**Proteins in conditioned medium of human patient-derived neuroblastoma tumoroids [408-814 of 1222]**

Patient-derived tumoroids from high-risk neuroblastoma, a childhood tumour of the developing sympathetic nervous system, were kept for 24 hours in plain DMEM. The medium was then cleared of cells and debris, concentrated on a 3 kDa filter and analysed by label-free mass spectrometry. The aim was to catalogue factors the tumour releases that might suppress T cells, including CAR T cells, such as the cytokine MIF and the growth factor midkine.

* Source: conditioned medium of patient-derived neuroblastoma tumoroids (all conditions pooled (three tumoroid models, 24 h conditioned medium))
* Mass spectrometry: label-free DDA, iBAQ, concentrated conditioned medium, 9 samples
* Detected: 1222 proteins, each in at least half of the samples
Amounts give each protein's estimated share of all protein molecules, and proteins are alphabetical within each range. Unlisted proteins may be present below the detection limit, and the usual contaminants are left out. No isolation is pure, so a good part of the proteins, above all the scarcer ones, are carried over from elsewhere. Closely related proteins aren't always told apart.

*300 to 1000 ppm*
ACAT2 (Acetyl-CoA acetyltransferase, cytosolic); ACTR3 (Actin-related protein 3); ALDOC (Fructose-bisphosphate aldolase C); ATP5F1B (ATP synthase F(1) complex subunit beta, mitochondrial); CSTB (Cystatin-B); DBN1 (Drebrin); KHDRBS1 (KH domain-containing, RNA-binding, signal transduction-associated protein 1); LSM8 (U6 snRNA-associated Sm-like protein LSm8); PABPC1 (Polyadenylate-binding protein 1); RHOC/RHOA (Rho-related GTP-binding protein RhoC); SNRPD1 (Small nuclear ribonucleoprotein Sm D1); TMPO (Lamina-associated polypeptide 2, isoforms beta/gamma).

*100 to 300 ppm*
AARS1 (Alanine--tRNA ligase, cytoplasmic); ACOT7 (Cytosolic acyl coenzyme A thioester hydrolase); ACTB (Actin beta); ACTN4 (Alpha-actinin-4); AHSA1 (Activator of 90 kDa heat shock protein ATPase homolog 1); AK1 (Adenylate kinase isoenzyme 1); AKR1B1 (Aldo-keto reductase family 1 member B1); ALCAM (CD166 antigen); API5 (Apoptosis inhibitor 5); ARF1/ARF3 (ADP-ribosylation factor 1); ARL3 (ADP-ribosylation factor-like protein 3); ARPC2 (Actin-related protein 2/3 complex subunit 2); ARPP19 (cAMP-regulated phosphoprotein 19); ASS1 (Argininosuccinate synthase); ATIC (Bifunctional purine biosynthesis protein ATIC); ATP5F1A (ATP synthase F(1) complex subunit alpha, mitochondrial); ATP5F1D (ATP synthase F(1) complex subunit delta, mitochondrial).
ATP6V1A (V-type proton ATPase catalytic subunit A); ATP6V1B2 (V-type proton ATPase subunit B, brain isoform); ATP6V1F (V-type proton ATPase subunit F); B4DEA7 (Secretogranin-1); B4GAT1 (Beta-1,4-glucuronyltransferase 1); BLMH (Bleomycin hydrolase); BUB3 (Mitotic checkpoint protein BUB3); CADM1 (Cell adhesion molecule 1); CALU (Calumenin); CAP1 (Adenylyl cyclase-associated protein 1); CAPRIN1 (Caprin-1); CAPZA1 (F-actin-capping protein subunit alpha-1); CCDC124 (Coiled-coil domain-containing protein 124); CD99 (CD99 antigen); CDC37 (Hsp90 co-chaperone Cdc37); CDV3 (Protein CDV3 homolog); CFL2 (Cofilin-2).
CKMT1A (Creatine kinase U-type, mitochondrial); CKS1B (Cyclin-dependent kinases regulatory subunit 1); CLSTN3 (Calsyntenin-3); CLTB (Clathrin light chain B); CNN3 (Calponin-3); CNPY2 (Protein canopy homolog 2); CNTN1 (Contactin-1); COCH (Cochlin); COPS5 (COP9 signalosome complex subunit 5); CORO1C (Coronin-1C); COTL1 (Coactosin-like protein); COX6B1 (Cytochrome c oxidase subunit 6B1); CPLX2 (Complexin-2); CPSF6 (Cleavage and polyadenylation specificity factor subunit 6); CRIP2 (Cysteine-rich protein 2); CS (Citrate synthase, mitochondrial); CSE1L (Exportin-2).
CTTN (Src substrate cortactin); CYB5A (Cytochrome b5); CYRIB (CYFIP-related Rac1 interactor B); CZIB (CXXC motif containing zinc binding protein); DAZAP1 (DAZ-associated protein 1); DCTPP1 (dCTP pyrophosphatase 1); DDAH2 (Putative hydrolase DDAH2); DDT/DDTL (D-dopachrome decarboxylase); DDX17 (Probable ATP-dependent RNA helicase DDX17); DHX9 (ATP-dependent RNA helicase A); DIABLO (Diablo IAP-binding mitochondrial protein); DLD (Dihydrolipoyl dehydrogenase, mitochondrial); DNAJB11 (DnaJ homolog subfamily B member 11); DNAJC9 (DnaJ homolog subfamily C member 9); DPP3 (Dipeptidyl peptidase 3); DSTN (Destrin); DTD1 (D-aminoacyl-tRNA deacylase 1).
DYNC1I2 (Cytoplasmic dynein 1 intermediate chain 2); DYNLL2 (Dynein light chain 2, cytoplasmic); ECPAS (Proteasome adapter and scaffold protein ECM29); EDF1 (Endothelial differentiation-related factor 1); EIF2S1 (Eukaryotic translation initiation factor 2 subunit 1); EIF2S2 (Eukaryotic translation initiation factor 2 subunit 2); EIF2S3/EIF2S3B (Eukaryotic translation initiation factor 2 subunit 3); EIF3B (Eukaryotic translation initiation factor 3 subunit B); EIF3G (Eukaryotic translation initiation factor 3 subunit G); EIF3I (Eukaryotic translation initiation factor 3 subunit I); EIF3J (Eukaryotic translation initiation factor 3 subunit J); EIF4A3 (Eukaryotic initiation factor 4A-III); EIF4B (Eukaryotic translation initiation factor 4B); EIF4E (Eukaryotic translation initiation factor 4E); EIF6 (Eukaryotic translation initiation factor 6); ELAVL1 (ELAV-like protein 1); ELAVL2 (ELAV-like protein 2).
ELOC (Elongin-C); ENOPH1 (Enolase-phosphatase E1); ENSA (Alpha-endosulfine); FABP6 (Gastrotropin); FH (Fumarate hydratase, mitochondrial); FKBP2 (Peptidyl-prolyl cis-trans isomerase FKBP2); FTH1 (Ferritin heavy chain); G3BP1 (Ras GTPase-activating protein-binding protein 1); GABARAPL2 (Gamma-aminobutyric acid receptor-associated protein-like 2); GALNT2 (Polypeptide N-acetylgalactosaminyltransferase 2); GARS1 (Glycine--tRNA ligase); GMFB (Glia maturation factor beta); GNAO1 (Guanine nucleotide-binding protein G(o) subunit alpha); GNB2 (Guanine nucleotide-binding protein G(I)/G(S)/G(T) subunit beta-2); GNS (N-acetylglucosamine-6-sulfatase); GRB2 (Growth factor receptor-bound protein 2); GSTO1 (Glutathione S-transferase omega-1).
GTF2A1 (Transcription initiation factor IIA subunit 1); H1-10 (Histone H1.10); H2AZ2/H2AZ1 (Histone H2A.V); HARS1 (Histidine--tRNA ligase, cytoplasmic); HDGFL3 (Hepatoma-derived growth factor-related protein 3); HINT1 (Adenosine 5'-monophosphoramidase HINT1); HMGCS1 (Hydroxymethylglutaryl-CoA synthase, cytoplasmic); HNRNPA0 (Heterogeneous nuclear ribonucleoprotein A0); HNRNPF (Heterogeneous nuclear ribonucleoprotein F); HNRNPH3 (Heterogeneous nuclear ribonucleoprotein H3); HNRNPM (Heterogeneous nuclear ribonucleoprotein M); HNRNPR (Heterogeneous nuclear ribonucleoprotein R); HNRNPU (Heterogeneous nuclear ribonucleoprotein U); HPRT1 (Hypoxanthine-guanine phosphoribosyltransferase); HSPA9 (Stress-70 protein, mitochondrial); HSPB1 (Heat shock protein beta-1); IDH1 (Isocitrate dehydrogenase [NADP] cytoplasmic).
IDI1 (Isopentenyl-diphosphate Delta-isomerase 1); IGF1 (Insulin-like growth factor 1); IGFBP4 (Insulin-like growth factor-binding protein 4); ILF3 (Interleukin enhancer-binding factor 3); JPT2 (Jupiter microtubule associated homolog 2); JUP (Junction plakoglobin); KARS1 (Lysine--tRNA ligase); LAP3 (Cytosol aminopeptidase); LMNB2 (Lamin-B2); LSM1 (U6 snRNA-associated Sm-like protein LSm1); LSM3 (U6 snRNA-associated Sm-like protein LSm3); LUC7L3 (Luc7-like protein 3); MAD2L1 (Mitotic spindle assembly checkpoint protein MAD2A); MAP2 (Microtubule-associated protein 2); MATR3 (Matrin-3); MCM3 (DNA replication licensing factor MCM3); MIX23 (Protein MIX23).
MMP2 (72 kDa type IV collagenase); MTHFD1 (C-1-tetrahydrofolate synthase, cytoplasmic); MXRA7 (HBV PreS1-transactivated protein 1); MYDGF (Myeloid-derived growth factor); NAP1L4 (Nucleosome assembly protein 1-like 4); NAP1L5 (Nucleosome assembly protein 1-like 5); NARS1 (Asparagine--tRNA ligase, cytoplasmic); NAXE (NAD(P)H-hydrate epimerase); NDUFAB1 (Acyl carrier protein, mitochondrial); NELL1 (Protein kinase C-binding protein NELL1); NICOL1 (NELL2-interacting cell ontogeny regulator 1); NPEPPS (Puromycin-sensitive aminopeptidase); OLA1 (Obg-like ATPase 1); OLFM1 (Noelin); OTUB1 (Ubiquitin thioesterase OTUB1); PABPN1 (Polyadenylate-binding protein 2); PAFAH1B1 (Platelet-activating factor acetylhydrolase IB subunit beta).
PAFAH1B2 (Platelet-activating factor acetylhydrolase IB subunit alpha2); PAFAH1B3 (Platelet-activating factor acetylhydrolase IB subunit alpha1); PCBP2 (Poly(rC)-binding protein 2); PCNP (PEST proteolytic signal-containing nuclear protein); PCSK1N (ProSAAS); PDHA1 (Pyruvate dehydrogenase E1 component subunit alpha, somatic form, mitochondrial); PDIA4 (Protein disulfide-isomerase A4); PHGDH (D-3-phosphoglycerate dehydrogenase); PITPNB (Phosphatidylinositol transfer protein beta isoform); PLD3 (5'-3' exonuclease PLD3); PPIL1 (Peptidyl-prolyl cis-trans isomerase-like 1); PPM1G (Protein phosphatase 1G); PPP1CB (Serine/threonine-protein phosphatase PP1-beta catalytic subunit); PPP1R14B (Protein phosphatase 1 regulatory subunit 14B); PPP1R2B/PPP1R2 (Protein phosphatase inhibitor 2 family member B); PPP2CA (Serine/threonine-protein phosphatase 2A catalytic subunit alpha isoform); PPP2R1A (Serine/threonine-protein phosphatase 2A 65 kDa regulatory subunit A alpha isoform).
PRDX4 (Peroxiredoxin-4); PRMT1 (Protein arginine N-methyltransferase 1); PRPF19 (Pre-mRNA-processing factor 19); PRPH (Peripherin); PSIP1 (PC4 and SFRS1-interacting protein); PSMB7 (Proteasome subunit beta type-7); PSMD11 (26S proteasome non-ATPase regulatory subunit 11); PSME2 (Proteasome activator complex subunit 2); PSPC1 (Paraspeckle component 1); PTPA (Serine/threonine-protein phosphatase 2A activator); PTRHD1 (Putative peptidyl-tRNA hydrolase PTRHD1); PUF60 (Poly(U)-binding-splicing factor PUF60); PYM1 (Partner of Y14 and mago); QDPR (Dihydropteridine reductase); QPRT (Nicotinate-nucleotide pyrophosphorylase [carboxylating]); QSOX1 (Sulfhydryl oxidase 1); RAB1A/RAB1C (Ras-related protein Rab-1A).
RAB5C (Ras-related protein Rab-5C); RAB7A (Ras-related protein Rab-7a); RAC1 (Ras-related C3 botulinum toxin substrate 1); RBBP7 (Histone-binding protein RBBP7); RBM3 (RNA-binding protein 3); RCN1 (Reticulocalbin-1); RDX (Radixin); RPL21 (Large ribosomal subunit protein eL21); RPL23 (Large ribosomal subunit protein uL14); RPL31 (Large ribosomal subunit protein eL31); RPL9 (Large ribosomal subunit protein uL6); RPS13 (Small ribosomal subunit protein uS15); RPS7 (Small ribosomal subunit protein eS7); RTN1 (Reticulon-1); SAE1 (SUMO-activating enzyme subunit 1); SAFB (Scaffold attachment factor B1); SARNP (SAP domain-containing ribonucleoprotein).
SARS1 (Serine--tRNA ligase, cytoplasmic); SCRN1 (Secernin-1); SDCBP (Syntenin-1); SEPTIN6 (Septin-6); SEPTIN9 (Septin-9); SF1 (Splicing factor 1); SF3A1 (Splicing factor 3A subunit 1); SF3A3 (Splicing factor 3A subunit 3); SF3B2 (Splicing factor 3B subunit 2); SF3B3 (Splicing factor 3B subunit 3); SFRP1 (Secreted frizzled-related protein 1); SGTA (Small glutamine-rich tetratricopeptide repeat-containing protein alpha); SH3BGRL3 (SH3 domain-binding glutamic acid-rich-like protein 3); SHMT2 (Serine hydroxymethyltransferase, mitochondrial); SLC25A5/SLC25A6/SLC25A4 (ADP/ATP translocase 2); SLC3A2 (Amino acid transporter heavy chain SLC3A2); SMS (Spermine synthase).
SNCA (Alpha-synuclein); SNRPC (U1 small nuclear ribonucleoprotein C); SORD (Sorbitol dehydrogenase); SPTAN1 (Spectrin alpha chain, non-erythrocytic 1); SRSF10/SRSF12 (Serine/arginine-rich splicing factor 10); SRSF6 (Serine/arginine-rich splicing factor 6); SRSF9 (Serine/arginine-rich splicing factor 9); SSRP1 (FACT complex subunit SSRP1); STRAP (Serine-threonine kinase receptor-associated protein); SUMO1P1/SUMO1 (Small ubiquitin-related modifier 5); SUPT16H (FACT complex subunit SPT16); TAGLN3 (Transgelin-3); TARS1 (Threonine--tRNA ligase 1, cytoplasmic); TBCB (Tubulin-folding cofactor B); TCEAL5 (Transcription elongation factor A protein-like 5); TFG (Protein TFG); TIMM13 (Mitochondrial import inner membrane translocase subunit Tim13).
TIMP1 (Metalloproteinase inhibitor 1); TPD52L2 (Tumor protein D54); TRA2B (Transformer-2 protein homolog beta); TRIM28 (Transcription intermediary factor 1-beta); TRIR (Telomerase RNA component interacting RNase); TSN (Translin); TSNAX (Translin-associated protein X); TSPAN14 (Tetraspanin-14); TUBA1A/TUBA3D/TUBA3C (Tubulin alpha-1A chain); TUBB6 (Tubulin beta chain); TXNRD1 (Thioredoxin reductase 1, cytoplasmic); U2AF1 (Splicing factor U2AF 35 kDa subunit); UBA2 (SUMO-activating enzyme subunit 2); UBE2K (Ubiquitin-conjugating enzyme E2 K); UBQLN1 (Ubiquilin-1); UFM1 (Ubiquitin-fold modifier 1); VAT1 (Synaptic vesicle membrane protein VAT-1 homolog).
VBP1 (Prefoldin subunit 3); VGF (Neurosecretory protein VGF); VIM (Vimentin); VSNL1 (Visinin-like protein 1); WARS1 (Tryptophan--tRNA ligase, cytoplasmic); WDR12 (Ribosome biogenesis protein WDR12); ZNF207 (BUB3-interacting and GLEBS motif-containing protein ZNF207).

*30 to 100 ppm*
A0A384MDZ8 (Alpha-aminoadipic semialdehyde dehydrogenase); AASDHPPT (L-aminoadipate-semialdehyde dehydrogenase-phosphopantetheinyl transferase); ACAA2 (3-ketoacyl-CoA thiolase, mitochondrial); ACTR1A (Alpha-centractin); ADSL (Adenylosuccinate lyase); AIFM1 (Apoptosis-inducing factor 1, mitochondrial); AK2 (Adenylate kinase 2, mitochondrial); ANXA2/ANXA2P2 (Annexin A2); APLP1 (Amyloid beta precursor like protein 1); ARCN1 (Coatomer subunit delta); ARPC1A (Actin-related protein 2/3 complex subunit 1A); ARPC5 (Actin-related protein 2/3 complex subunit 5); ASRGL1 (Isoaspartyl peptidase/L-asparaginase); BCAP31 (B-cell receptor-associated protein 31); BID (BH3-interacting domain death agonist).
BOLA2 (BolA-like protein 2); BPNT1 (3'(2'),5'-bisphosphate nucleotidase 1); BSG (Basigin); CARHSP1 (Calcium-regulated heat-stable protein 1); CFDP1 (Craniofacial development protein 1); CHD4 (Chromodomain-helicase-DNA-binding protein 4); CHORDC1 (Cysteine and histidine-rich domain-containing protein 1); CLIC4 (Chloride intracellular channel protein 4); CMPK1 (UMP-CMP kinase); CNBP (CCHC-type zinc finger nucleic acid binding protein); COPS4 (COP9 signalosome complex subunit 4); COPZ1 (Coatomer subunit zeta-1); COX4I1 (Cytochrome c oxidase subunit 4 isoform 1, mitochondrial); CPXM1 (Probable carboxypeptidase X1); CRKL (Crk-like protein).
CTHRC1 (Collagen triple helix repeat-containing protein 1); CTSB (Cathepsin B); DARS1 (Aspartate--tRNA ligase, cytoplasmic); DCTN3 (Dynactin subunit 3); DDC (Aromatic-L-amino-acid decarboxylase); DDX6 (Probable ATP-dependent RNA helicase DDX6); DEK (Protein DEK); DNAJC8 (DnaJ homolog subfamily C member 8); DR1 (Protein Dr1); EEF1E1 (Eukaryotic translation elongation factor 1 epsilon-1); EFTUD2 (116 kDa U5 small nuclear ribonucleoprotein component); EIF3A (Eukaryotic translation initiation factor 3 subunit A); EIF3D (Eukaryotic translation initiation factor 3 subunit D); EIF3H (Eukaryotic translation initiation factor 3 subunit H); EIF3M (Eukaryotic translation initiation factor 3 subunit M).
ENY2 (Transcription and mRNA export factor ENY2); ETF1 (Eukaryotic peptide chain release factor subunit 1); FAM107B (Protein FAM107B); FEN1 (Flap endonuclease 1); FHL1 (Four and a half LIM domains protein 1); GANAB (Neutral alpha-glucosidase AB); GLRX3 (Glutaredoxin-3); GLUD1 (Glutamate dehydrogenase 1, mitochondrial); GPC1 (Glypican-1); GPC2 (Glypican-2); GSR (Glutathione reductase, mitochondrial); GSS (Glutathione synthetase); HAGH (Hydroxyacylglutathione hydrolase, mitochondrial); HSD17B10 (3-hydroxyacyl-CoA dehydrogenase type-2); IMPA1 (Inositol monophosphatase 1).
IMPDH2 (Inosine-5'-monophosphate dehydrogenase 2); IPO5 (Importin-5); IPO9 (Importin-9); KIF5B (Kinesin-1 heavy chain); KLC1 (Kinesin light chain 1); KPNA3 (Importin subunit alpha-4); KTN1 (Kinectin); LAMC1 (Laminin subunit gamma-1); LSM6 (U6 snRNA-associated Sm-like protein LSm6); LUC7L (Putative RNA-binding protein Luc7-like 1); LUC7L2 (Putative RNA-binding protein Luc7-like 2); MAT2A (S-adenosylmethionine synthase isoform type-2); MCM2 (DNA replication licensing factor MCM2); MCM4 (DNA replication licensing factor MCM4); MCM6 (DNA replication licensing factor MCM6).
MCTS1/MCTS2 (Malignant T-cell-amplified sequence 1); MTAP (S-methyl-5'-thioadenosine phosphorylase); MTDH (Protein LYRIC); MYH10 (Myosin-10); NAPA (Alpha-soluble NSF attachment protein); NENF (Neudesin); NMT1 (Glycylpeptide N-tetradecanoyltransferase 1); NRP2 (Neuropilin-2); NSFL1C (NSFL1 cofactor p47); NUCB1 (Nucleobindin-1); NUDT1 (Oxidized purine nucleoside triphosphate hydrolase); PALM (Paralemmin-1); PDCD6IP (Programmed cell death 6-interacting protein); PDXP (Chronophin); PGP (Glycerol-3-phosphate phosphatase).
PHF5A (PHD finger-like domain-containing protein 5A); PHPT1 (14 kDa phosphohistidine phosphatase); PHYHIPL (Phytanoyl-CoA hydroxylase-interacting protein-like); PPP1CA (Serine/threonine-protein phosphatase PP1-alpha catalytic subunit); PPP1R7 (Protein phosphatase 1 regulatory subunit 7); PPP4R2 (Serine/threonine-protein phosphatase 4 regulatory subunit 2); PSMD3 (26S proteasome non-ATPase regulatory subunit 3); PSMD4 (26S proteasome non-ATPase regulatory subunit 4); RCC2 (Protein RCC2); RCN2 (Reticulocalbin-2); RO60 (RNA-binding protein RO60); RPA2 (Replication protein A 32 kDa subunit); RPA3 (Replication protein A 14 kDa subunit); RPRD1B (Regulation of nuclear pre-mRNA domain-containing protein 1B); RTCB (RNA-splicing ligase RtcB homolog).
RTRAF (RNA transcription, translation and transport factor protein); RUFY3 (Protein RUFY3); RUVBL1 (RuvB-like 1); SEC13 (Protein SEC13 homolog); SEPHS1 (Selenide, water dikinase 1); SERPING1 (Plasma protease C1 inhibitor); SF3A2 (Splicing factor 3A subunit 2); SF3B1 (Splicing factor 3B subunit 1); SF3B5 (Splicing factor 3B subunit 5); SF3B6 (Splicing factor 3B subunit 6); SPTBN1 (Spectrin beta chain, non-erythrocytic 1); TAF15 (TATA-binding protein-associated factor 2N); THSD7A (Thrombospondin type-1 domain-containing protein 7A); THY1 (Thy-1 membrane glycoprotein); TIMM8A (Mitochondrial import inner membrane translocase subunit Tim8 A).
TPR (Nucleoprotein TPR); TRA2A (Transformer-2 protein homolog alpha); TRMT61A (tRNA (adenine(58)-N(1))-methyltransferase catalytic subunit TRMT61A); TXN2 (Thioredoxin, mitochondrial); TXNDC5 (Thioredoxin domain-containing protein 5); UBE2V2 (Ubiquitin-conjugating enzyme E2 variant 2); UGP2 (UTP--glucose-1-phosphate uridylyltransferase); USP14 (Ubiquitin carboxyl-terminal hydrolase 14); VAPA (Vesicle-associated membrane protein-associated protein A); VCAN (Versican core protein); VSTM2A (V-set and transmembrane domain-containing protein 2A); WDR5 (WD repeat-containing protein 5); WDR77 (Methylosome protein WDR77).